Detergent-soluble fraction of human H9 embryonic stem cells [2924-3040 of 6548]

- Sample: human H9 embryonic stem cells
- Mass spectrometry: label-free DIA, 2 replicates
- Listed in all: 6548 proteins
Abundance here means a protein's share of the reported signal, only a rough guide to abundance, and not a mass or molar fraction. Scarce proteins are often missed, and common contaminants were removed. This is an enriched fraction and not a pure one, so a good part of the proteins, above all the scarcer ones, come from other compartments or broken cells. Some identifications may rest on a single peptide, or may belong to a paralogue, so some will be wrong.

| rank | gene | protein id | amount (ppm) | annotated in |
| --- | --- | --- | --- | --- |
| 2924 | TMX3 | Q96JJ7 | 39 | endoplasmic reticulum |
| 2925 | ADI1 | Q9BV57 | 39 | cytoplasm and nucleus |
| 2926 | MAPK3 | P27361 | 39 | cytoplasm and nucleus |
| 2927 | ECD | O95905 | 39 | cytoplasm and nucleus |
| 2928 | SMARCAD1 | Q9H4L7 | 39 | nucleus and chromosome |
| 2929 | SLC38A9 | Q8NBW4 | 39 | lysosome and late endosome membrane |
| 2930 | ABCC1 | P33527 | 39 | cell membrane and basolateral cell membrane |
| 2931 | CGN | Q9P2M7 | 39 | cell junction and tight junction |
| 2932 | VIRMA | Q69YN4 | 39 | nucleus and nucleoplasm |
| 2933 | EXD2 | Q9NVH0 | 39 | mitochondrion and nucleus |
| 2934 | ITSN1 | Q15811 | 39 | endomembrane system and synapse |
| 2935 | ZNF462 | Q96JM2 | 39 | nucleus |
| 2936 | CMC2 | Q9NRP2 | 39 | mitochondrion |
| 2937 | FRG1 | Q14331 | 39 | nucleus and cajal body |
| 2938 | TMEM259 | Q4ZIN3 | 39 | endoplasmic reticulum |
| 2939 | TSC22D1 | Q15714 | 39 | cytoplasm and nucleus |
| 2940 | ACOT8 | O14734 | 39 | peroxisome |
| 2941 | POTEF | A5A3E0 | 39 | cytoplasm and cell cortex |
| 2942 | BEND3 | Q5T5X7 | 39 | nucleus and nucleolus |
| 2943 | NEPRO | Q6NW34 | 39 | nucleus and nucleolus |
| 2944 | RMDN1 | Q96DB5 | 39 | cytoplasm and cytoskeleton |
| 2945 | GMIP | Q9P107 | 39 |  |
| 2946 | ERG28 | Q9UKR5 | 39 | endoplasmic reticulum |
| 2947 | ABHD10 | Q9NUJ1 | 39 | mitochondrion |
| 2948 | POLR1E | Q9GZS1 | 39 | nucleus and nucleolus |
| 2949 | RPE | Q96AT9 | 39 |  |
| 2950 | LRRFIP1 | Q32MZ4 | 39 | nucleus and cytoplasm |
| 2951 | COX16 | Q9P0S2 | 39 | mitochondrion |
| 2952 | KIF4A | O95239 | 39 | nucleus and cytoplasm |
| 2953 | SBNO1 | A3KN83 | 39 | nucleus |
| 2954 | STX8 | Q9UNK0 | 39 | membrane |
| 2955 | GGCX | P38435 | 39 | endoplasmic reticulum |
| 2956 | SLU7 | O95391 | 39 | nucleus and cytoplasm |
| 2957 | SFRP2 | Q96HF1 | 38 | secreted |
| 2958 | SLC38A1 | Q9H2H9 | 38 | cell membrane |
| 2959 | USP42 | Q9H9J4 | 38 |  |
| 2960 | RPP38 | P78345 | 38 | nucleus and nucleolus |
| 2961 | CNPY4 | Q8N129 | 38 | secreted |
| 2962 | YIPF4 | Q9BSR8 | 38 | Golgi |
| 2963 | REEP6 | Q96HR9 | 38 | endoplasmic reticulum and cytoplasmic vesicle |
| 2964 | ANOS1 | P23352 | 38 | cell membrane and secreted |
| 2965 | RBM34 | P42696 | 38 | nucleus and nucleolus |
| 2966 | THUMPD3 | Q9BV44 | 38 | cytoplasm |
| 2967 | BPNT1 | O95861 | 38 |  |
| 2968 | MYADM | Q96S97 | 38 | membrane |
| 2969 | MAP2K1 | Q02750 | 38 | cytoplasm and cytoskeleton |
| 2970 | ZC3HC1 | Q86WB0 | 38 | nucleus |
| 2971 | EXT2 | Q93063 | 38 | Golgi and endoplasmic reticulum |
| 2972 | TRIM25 | Q14258 | 38 | cytoplasm and stress granule |
| 2973 | RCL1 | Q9Y2P8 | 38 | nucleus and nucleolus |
| 2974 | APLP2 | Q06481 | 38 | cell membrane and nucleus |
| 2975 | GTPBP3 | Q969Y2 | 38 | mitochondrion and cytoplasm |
| 2976 | KIN | O60870 | 38 | nucleus and cytoplasm |
| 2977 | ATP6V1D | Q9Y5K8 | 38 | membrane and cytoplasmic vesicle |
| 2978 | STRN | O43815 | 38 | cytoplasm and membrane |
| 2979 | TPST2 | O60704 | 38 | Golgi |
| 2980 | ATP2B1 | P20020 | 38 | cell membrane and basolateral cell membrane |
| 2981 | C12orf57 | Q99622 | 38 | cytoplasm |
| 2982 | CD74 | P04233 | 38 | cell membrane and endoplasmic reticulum |
| 2983 | NFXL1 | Q6ZNB6 | 38 | membrane |
| 2984 | DHRS4 | Q9BTZ2 | 38 | peroxisome and nucleus |
| 2985 | TXNDC15 | Q96J42 | 38 | cell projection and cilium membrane |
| 2986 | ABCB7 | O75027 | 38 | mitochondrion |
| 2987 | RIMOC1 | A6NDU8 | 38 | cytoplasm and cytosol |
| 2988 | RIC8A | Q9NPQ8 | 38 | cytoplasm and cell cortex |
| 2989 | WDR74 | Q6RFH5 | 38 | nucleus and nucleolus |
| 2990 | RNF20 | Q5VTR2 | 38 | nucleus |
| 2991 | AGO2 | Q9UKV8 | 38 | cytoplasm and p-body |
| 2992 | BUB1B | O60566 | 38 | cytoplasm and nucleus |
| 2993 | GTPBP1 | O00178 | 38 | cytoplasm |
| 2994 | SPAG9 | O60271 | 38 | cytoplasm and perinuclear region |
| 2995 | PALS1 | Q8N3R9 | 38 | Golgi and cell membrane |
| 2996 | SPTLC2 | O15270 | 38 | endoplasmic reticulum |
| 2997 | QPCTL | Q9NXS2 | 38 | Golgi |
| 2998 | NELFCD | Q8IXH7 | 38 | nucleus |
| 2999 | EBP | Q15125 | 38 | endoplasmic reticulum and nucleus |
| 3000 | LCLAT1 | Q6UWP7 | 38 | endoplasmic reticulum |
| 3001 | PPP1R7 | Q15435 | 38 | nucleus |
| 3002 | CCZ1B/CCZ1 | P86790 | 38 | lysosome |
| 3003 | AP3S1 | Q92572 | 38 | Golgi and cytoplasmic vesicle membrane |
| 3004 | BUD23 | O43709 | 38 | nucleus and nucleoplasm |
| 3005 | NCBP2AS2 | Q69YL0 | 38 |  |
| 3006 | NT5C3A | Q9H0P0 | 38 | cytoplasm and endoplasmic reticulum |
| 3007 | PCYOX1L | Q8NBM8 | 38 | secreted |
| 3008 | PRIM1 | P49642 | 38 |  |
| 3009 | NELFE | P18615 | 38 | nucleus and chromosome |
| 3010 | PSEN1 | P49768 | 38 | endoplasmic reticulum and Golgi |
| 3011 | COA4 | Q9NYJ1 | 38 | mitochondrion |
| 3012 | SAP130 | Q9H0E3 | 37 | nucleus |
| 3013 | TMEM30A | Q9NV96 | 37 | membrane and cell membrane |
| 3014 | SPNS1 | Q9H2V7 | 37 | lysosome and mitochondrion |
| 3015 | SLAIN1 | Q8ND83 | 37 | cytoplasm and cytoskeleton |
| 3016 | MYO1C | O00159 | 37 | cytoplasm and nucleus |
| 3017 | HMGN1 | P05114 | 37 | nucleus and cytoplasm |
| 3018 | ADO | Q96SZ5 | 37 |  |
| 3019 | EP300 | Q09472 | 37 | cytoplasm and nucleus |
| 3020 | HMBOX1 | Q6NT76 | 37 | nucleus and cytoplasm |
| 3021 | UBE4A | Q14139 | 37 | cytoplasm |
| 3022 | SH3BP1 | Q9Y3L3 | 37 | cell projection and cell junction |
| 3023 | NUDT11 | Q96G61 | 37 | cytoplasm |
| 3024 | LDLR | P01130 | 37 | cell membrane and membrane |
| 3025 | SSU72 | Q9NP77 | 37 | nucleus and cytoplasm |
| 3026 | METTL1 | Q9UBP6 | 37 | nucleus |
| 3027 | MAD1L1 | Q9Y6D9 | 37 | nucleus and chromosome |
| 3028 | BCAT2 | O15382 | 37 | mitochondrion |
| 3029 | CNOT2 | Q9NZN8 | 37 | cytoplasm and nucleus |
| 3030 | PXDN | Q92626 | 37 | secreted and extracellular space |
| 3031 | PPM1A | P35813 | 37 | nucleus and cytoplasm |
| 3032 | HEXIM1 | O94992 | 37 | nucleus and cytoplasm |
| 3033 | GAPVD1 | Q14C86 | 37 | membrane and endosome |
| 3034 | PBXIP1 | Q96AQ6 | 37 | cytoplasm and cytoskeleton |
| 3035 | STK39 | Q9UEW8 | 37 | cytoplasm and nucleus |
| 3036 | CHML | P26374 | 37 | cytoplasm and cytosol |
| 3037 | ORMDL2 | Q53FV1 | 37 | endoplasmic reticulum |
| 3038 | VANGL2 | Q9ULK5 | 37 | cell membrane |
| 3039 | STAU2 | Q9NUL3 | 37 | cytoplasm and nucleus |
| 3040 | PREB | Q9HCU5 | 37 | endoplasmic reticulum and nucleus |